== HexCer 44:0;O3 ==

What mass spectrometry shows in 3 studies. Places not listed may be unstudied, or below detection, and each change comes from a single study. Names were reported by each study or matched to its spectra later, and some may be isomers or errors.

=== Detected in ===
- tongue (Homo sapiens) — 1 study
- small intestine (Mus musculus) — 1 study
- liver (Mus musculus) — 1 study